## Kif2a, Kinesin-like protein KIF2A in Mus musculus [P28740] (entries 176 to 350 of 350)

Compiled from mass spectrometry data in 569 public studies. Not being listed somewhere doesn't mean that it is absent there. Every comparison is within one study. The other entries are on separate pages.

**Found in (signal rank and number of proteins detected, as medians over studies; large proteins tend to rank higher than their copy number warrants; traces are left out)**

• mast cells: no. 2400 of 6600 (1 study)
• small cell lung cancer cells: no. 2300 of 5700 (1 study)
• bone marrow neutrophils: no. 1900 of 4000 (3 studies, 1700 to 2200)
• preMegE bone marrow progenitors: no. 2000 of 4200 (1 study)
• glomeruli: no. 3000 of 9700 (1 study)
• RAW264.7 cells: no. 2200 of 5300 (3 studies, 2000 to 2800)
• hepatoma cells: no. 2800 of 8600 (1 study)
• distal colon: no. 2400 of 6000 (1 study)
• CT26 cells: no. 1400 of 2100 (1 study)
• immortalized bone marrow-derived macrophages: no. 2100 of 4800 (4 studies, 1700 to 2600)
• ovary: no. 2600 of 6900 (2 studies, 2600 to 2700)
• LM3 cells: no. 2400 of 5800 (1 study)
• lung: no. 2500 of 6300 (11 studies, middle half 2000 to 3000)
• diaphragm: no. 2500 of 6100 (1 study)
• heart left ventricle: no. 2300 of 5100 (2 studies, 2000 to 2500)
• NCU10K cells: no. 1900 of 3600 (1 study)
• bone marrow inflammatory monocytes: no. 2600 of 6700 (1 study)
• cerebral microvessels: no. 1600 of 2300 (1 study)
• proximal colon: no. 2500 of 5900 (1 study)
• pancreatic cancer cells: no. 2800 of 7100 (1 study)
• preCFU-E bone marrow progenitors: no. 2200 of 4400 (1 study)
• pancreatic epithelial cells: no. 2500 of 5400 (1 study)
• 1-cell embryo: no. 1700 of 2500 (1 study)
• Hoxb8-derived neutrophils: no. 2100 of 3900 (1 study)
• Hoxb8 progenitor cells: no. 2400 of 4800 (1 study)
• splenic red pulp macrophages: no. 2800 of 6400 (1 study)
• pancreatic islets: no. 3000 of 7200 (4 studies, 2100 to 3500)
• AML12 cells: no. 2300 of 4100 (1 study)
• kidney glomerulus: no. 3300 of 8800 (1 study)
• microglia: no. 2800 of 6100 (8 studies, middle half 2400 to 2900)
• large intestine: no. 3000 of 7300 (1 study)
• J774A.1 cells: no. 2800 of 5900 (1 study)
• AML cells: no. 2700 of 5600 (1 study)
• peripheral nerve: no. 2000 of 2900 (1 study)
• iKras PDAC cells: no. 2600 of 5100 (1 study)
• cardiomyocytes: no. 2800 of 5800 (2 studies)
• reprogrammed hepatocytes: no. 2300 of 3800 (1 study)
• stomach: no. 3200 of 7700 (3 studies, 2600 to 3900)
• pancreatic cancer organoids: no. 2700 of 5100 (1 study)
• GT1-7 cells: no. 2300 of 3700 (1 study)
• cultured microglia: no. 3100 of 7000 (1 study)
• mIMCD-3 cells: no. 2700 of 5100 (2 studies, 2000 to 3300)
• kidney: no. 3100 of 6700 (9 studies, middle half 2700 to 4300)
• heart: no. 2900 of 5900 (5 studies, 2200 to 3400)
• fetal liver HSPCs: no. 2300 of 3800 (1 study)
• Y1 cells: no. 2200 of 3400 (1 study)
• paw skin: no. 3200 of 6900 (2 studies, 2900 to 3500)
• C2C12 myotubes: no. 2400 of 3800 (3 studies, 2300 to 2400)
• glomerulus: no. 3100 of 6300 (3 studies, 2600 to 3900)
• liver endothelial cells: no. 2500 of 4100 (1 study)
• Pfa1 cells: no. 2500 of 4100 (1 study)
• cecum: no. 2600 of 4200 (1 study)
• Paneth cells: no. 2700 of 4600 (1 study)
• Paneth cells (Mus musculus with Salmonella enterica): no. 2700 of 4600 (1 study)
• right atrium: no. 3000 of 5500 (2 studies, 2700 to 3300)
• nucleus pulposus: no. 2600 of 4300 (1 study)
• bone marrow monocytes: no. 2600 of 4100 (1 study)
• gastric epithelial cells: no. 2700 of 4400 (1 study)
• intestinal epithelial cells: no. 3500 of 7300 (1 study)
• subcutaneous white adipose tissue: no. 3500 of 7100 (2 studies)
• small intestine epithelium: no. 2700 of 4200 (2 studies, 2300 to 3200)
• quadriceps muscle: no. 2900 of 4700 (2 studies, 2200 to 3600)
• subcutaneous adipose tissue: no. 4000 of 8700 (1 study)
• marginal zone B cells: no. 3000 of 4900 (1 study)
• left atrium: no. 3200 of 5300 (2 studies, 2900 to 3400)
• splenic marginal zone B cells: no. 3000 of 4900 (1 study)
• thoracic aorta: no. 3900 of 7900 (1 study)
• alveolar macrophages: no. 2800 of 4000 (1 study)
• gonadal adipose tissue: no. 3500 of 6400 (1 study)
• liver: no. 3700 of 7000 (20 studies, middle half 3300 to 4300)
• visceral adipose tissue: no. 4200 of 8700 (1 study)
• peritoneal macrophages: no. 3800 of 6800 (1 study)
• skeletal muscle: no. 4000 of 7500 (2 studies, 3100 to 4900)
• right ventricle: no. 3200 of 4900 (2 studies, 3000 to 3500)
• soleus muscle: no. 3200 of 4800 (1 study)
• left ventricle: no. 3200 of 4800 (2 studies, 3100 to 3400)
• gonadal white adipocytes: no. 4200 of 7600 (1 study)
• epididymal white adipose tissue: no. 3800 of 6200 (3 studies, 3300 to 3800)
• hepatocytes: no. 4400 of 7700 (2 studies, 3700 to 5100)
• brown adipose tissue: no. 4100 of 6000 (3 studies, 3000 to 4300)
• adipose tissue: no. 4400 of 6500 (1 study)

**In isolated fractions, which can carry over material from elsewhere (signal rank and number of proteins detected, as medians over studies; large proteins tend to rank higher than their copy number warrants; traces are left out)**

• liver, extracellular matrix: no. 87 of 2800 (1 study)
• spinal cord, insoluble fraction: no. 210 of 3800 (1 study)
• pachytene/diplotene/diakinesis spermatocytes, chromatin: no. 220 of 2000 (1 study)
• C2C12 cells, nucleus: no. 370 of 5800 (1 study)
• cortical neuron neurites, neurites: no. 340 of 4500 (1 study)
• blood plasma, extracellular vesicles: no. 200 of 1500 (1 study)
• striatum, synaptosomes: no. 460 of 7800 (1 study)
• cerebral cortex, synaptoneurosomes: no. 530 of 8600 (1 study)
• brain, membranes: no. 370 of 3900 (3 studies, 280 to 780)
• leptotene/zygotene spermatocytes, chromatin: no. 250 of 1700 (1 study)
• hippocampus, autophagic vesicles: no. 310 of 1800 (1 study)
• hippocampus, FACS-sorted mossy fiber synaptosomes: no. 360 of 2400 (1 study)
• cortical neuron soma, soma: no. 650 of 5800 (1 study)
• brain endothelial cells, extracellular vesicles: no. 640 of 4900 (1 study)
• hippocampus, P2 membrane fraction: no. 500 of 2900 (1 study)
• hippocampus, synaptosomes: no. 600 of 3900 (6 studies, 270 to 1300)
• brain and spinal cord, myelin: no. 670 of 4400 (1 study)
• cerebral cortex, synaptosomes: no. 820 of 6400 (2 studies, 330 to 1300)
• brain, synaptic vesicles: no. 580 of 3100 (1 study)
• pluripotent stem cells, chromatin: no. 780 of 5600 (1 study)
• embryonic stem cells, nuclear extract: no. 620 of 3200 (2 studies, 480 to 760)
• embryonic stem cells, nucleus: no. 910 of 6700 (1 study)
• striatum synaptosomes, synaptosomes: no. 580 of 2500 (1 study)
• brain, mitochondria: no. 650 of 3100 (1 study)
• brain, synaptosomes: no. 500 of 1800 (1 study)
• cerebral cortex, synaptic fraction: no. 490 of 1700 (1 study)
• synaptosomes: no. 700 of 3000 (1 study)
• retina outer nuclear layer, outer nuclear layer: no. 740 of 3200 (1 study)
• inferior colliculus, synaptosome-enriched P2 fraction: no. 930 of 4700 (1 study)
• brain, synaptoneurosomes: no. 890 of 4300 (1 study)
• RAW264.7 cells, phagosomes: no. 720 of 2800 (1 study)
• prefrontal cortex, synaptic membranes: no. 750 of 3100 (1 study)
• hippocampus, synaptic membranes: no. 740 of 2900 (1 study)
• stem cells, chromatin: no. 930 of 4600 (1 study)
• early differentiated embryonic stem cells, chromatin: no. 920 of 4200 (1 study)
• striatum, synaptic membranes: no. 770 of 3000 (1 study)
• embryonic stem cells, chromatin: no. 890 of 3900 (4 studies, 660 to 1400)
• hippocampus, cytosol: no. 1300 of 7800 (1 study)
• heart left ventricle, soluble fraction: no. 1200 of 5500 (1 study)
• cerebral cortex, cytosol: no. 1400 of 8200 (1 study)
• small intestinal epithelial cells, cytosol: no. 1200 of 4900 (1 study)
• C2C12 cells, cytoplasm: no. 1500 of 6900 (1 study)
• bone marrow, cytoplasm: no. 1600 of 7300 (1 study)
• brain microvessels, microvascular fragments: no. 2700 of 9100 (1 study)

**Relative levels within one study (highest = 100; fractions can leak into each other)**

• brain 100, kidney 20, liver 18
• brain 100, liver 24, kidney 23
• brain 100, bone marrow 31, spleen 30, small intestine 25, down to kidney 9
• dorsal spinal cord 100, sciatic nerve 54, dorsal root ganglion 42, paw skin 23
• fractions of 4T1 cells: blebbisomes 100, large extracellular vesicles 61, small extracellular vesicles 39, 2800 g pellet 23, down to motile vesicles 16

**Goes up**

• Compound 27 Elovl1 inhibitor (7 days) vs vehicle [membrane fraction of bone marrow cells from INR leukemic mice co-cultured with bone marrow endothelial cells]: 1.9-fold (n=3)
• 48 h of epiblast-like cell induction vs untreated [mouse embryonic stem cells (E14TG2a) differentiated towards epiblast-like cells]: 1.5-fold (n=4)
• Pam3CSK4 priming then transfected lipid IVa vs untreated [immortalized bone-marrow-derived macrophages from mice]: 1.7-fold (n=3)
• valinomycin vs vehicle [mouse NIH-3T3 fibroblasts]: 2.1-fold (n=3)
• postnatal day 5 vs day 2 [oocytes isolated from mouse ovaries]: 2-fold (n=6)

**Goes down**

• blastocyst vs full-grown oocyte [blastocysts from C57BL/6J female x PWK/PhJ male mice, cultured in vitro from 8-cell embryos vs full-grown oocytes of C57BL/6J female mice]: 1.8-fold (n=2)
• 4 weeks vs 1 week of age [kidney of C57BL/6J mice]: 1.9-fold (n=10)
• 4F mini-oocytes (day 21) vs in vivo fully grown oocytes [oocyte-like cells (mini-oocytes) induced in culture from mouse embryonic stem cells vs fully grown oocytes collected from ovaries of mice]: 1.8-fold (n=3)
• 8F mini-oocytes (day 21) vs in vivo fully grown oocytes [oocyte-like cells (mini-oocytes) induced in culture from mouse embryonic stem cells vs fully grown oocytes collected from ovaries of mice]: 2.1-fold (n=3)
• valinomycin with oleic acid vs valinomycin alone [mouse NIH-3T3 fibroblasts]: quantified only in Valinomycin (n=3)
• IFN-γ activation vs resting [phagosomes isolated from RAW264.7 mouse macrophages]: 1.8-fold (n=3)

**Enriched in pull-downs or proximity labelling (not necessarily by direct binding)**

• anti-RBM5 rabbit antibody pull-down vs no-antibody control, wild type [brain tissue of wild-type and R6/2 Huntington's disease model mice, co-immunoprecipitation]: 2.9-fold (n=4)
• anti-RBM5 mouse antibody pull-down vs no-antibody control, R6/2 model [brain tissue of wild-type and R6/2 Huntington's disease model mice, co-immunoprecipitation]: quantified only in HD RBM5 mouse Ab (n=4)
• anti-MYT1L pull-down vs IgG control, in heterozygous Myt1l mutant mice [immunoprecipitates from brain hemispheres of newborn (P0) mice]: 2.2-fold (n=3)
• Myc-BirA*-TRIM67 deltaRING pull-down vs Myc-BirA* alone [streptavidin pull-downs of biotinylated proteins from cultured mouse embryonic cortical neurons]: 2-fold (n=2)
• TUBA4A pull-down vs GFP alone [affinity pull-downs from cultured mouse cells]: 40-fold (n=8)
• anti-GR pull-down vs IgG pull-down, in wild-type cells [anti-GR ChIP pull-downs from mouse embryonic fibroblasts]: 83-fold (n=3)
• HDAC1-FLAG pull-down vs control pull-down [anti-FLAG pull-downs from mouse embryonic fibroblasts]: quantified only in HDAC1-FLAG (n=4)
• Mta2-GFP pull-down vs untagged control pull-down, both after Mbd3 deletion [anti-GFP pull-downs from nuclear extracts of mouse E14 embryonic stem cells]: 3.1-fold (n=3, technical repeats)
• FLAG-Eif4a2 isoform 1 pull-down vs empty FLAG vector [anti-FLAG pull-downs from Eif4a2-knockout mouse embryonic stem cells]: quantified only in Eif4a2 iso1 (n=3)
• TRF2 ChIP vs IgG ChIP [ChIP pull-downs of crosslinked chromatin from mouse R1E embryonic stem cells]: 3.8-fold (n=4)
• 5' triphosphate dsRNA vs 5' hydroxyl dsRNA [nucleic acid affinity pull-downs from lysates of mouse RAW 264.7 macrophages]: quantified only in dsRNA-PPP (n=4)
• APEX2 labeling vs APEX2-negative control [streptavidin pull-downs from striatum of adult mice with APEX2 expressed in dopaminergic neurons]: 6.2-fold (n=4)
• APEX2 labeling vs APEX2-negative control [streptavidin pull-downs from ventral midbrain of adult mice with APEX2 expressed in dopaminergic neurons]: 9.4-fold (n=4)

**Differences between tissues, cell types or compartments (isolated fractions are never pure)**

• MoVes vs large EVs [extracellular vesicles from mouse 4T1 breast cancer cells]: 4.4-fold lower (n=3)
• brain capillary fraction vs whole brain lysate [Mus musculus]: 3.5-fold lower (n=4)
• isolated brain endothelial cells vs full brain tissue [Mus musculus]: 2.9-fold lower (n=4)
• cerebellum vs hippocampus, males [Mus musculus synaptic membranes]: 1.6-fold lower (n=4)
• GFP-positive interneurons vs GFP-negative cells, both sham [Mus musculus]: 2.1-fold higher (n=6)
• dorsal spinal cord vs dorsal root ganglia [Mus musculus]: 2.3-fold higher (n=6)
• nuclear extract vs cytosolic fraction [fractions of E14 mouse embryonic stem cells]: 7.5-fold higher (n=2)
• kidney vs brain [Mus musculus]: 5.1-fold lower (n=2)
• kidney vs brain [Mus musculus]: 4.4-fold lower (n=2)
• liver vs brain [Mus musculus]: 5.7-fold lower (n=2)
• liver vs brain [Mus musculus]: 4.2-fold lower (n=2)
• lung vs liver, ZT7 [Mus musculus nuclear extract]: 2.3-fold higher (n=3)
• lung vs liver, ZT10 [Mus musculus nuclear extract]: 4.6-fold higher (n=3)
• outer nuclear layer vs photoreceptor segments, in control mice [Mus musculus]: 2.6-fold higher (n=6)
• right atrium vs right ventricle [heart tissue of mice]: 1.5-fold higher (n=3)
• TIS vs parental cell lysate [Mus musculus T-cell blasts]: 2.3-fold lower (n=3)
• exosomes vs parental cell lysate [Mus musculus T-cell blasts]: 5.6-fold lower (n=3)

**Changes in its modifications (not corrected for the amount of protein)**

• S139 phosphorylation (P28740): day 3 vs day 1 after plating, wild-type Erk1 [mouse NIH3T3 cell clones stably expressing human Erk1]: 2.6-fold lower (n=3)
• S139 phosphorylation (P28740): Fgfr2 lacking exon 18 vs full-length Fgfr2 [mouse NMuMG mammary epithelial cells stably expressing the indicated construct]: 1.8-fold higher (n=4)
• S694 phosphorylation (P28740): 72 h of epiblast-like cell induction vs untreated [mouse embryonic stem cells (E14TG2a) differentiated towards epiblast-like cells]: quantified only in 72 h (n=4)
• S75 phosphorylation (P28740): 450 mOsm/l medium vs 350 mOsm/l control, both at 37 °C [quiescent primary lung fibroblasts from mice, grown to confluence in culture]: 1.7-fold lower (n=2)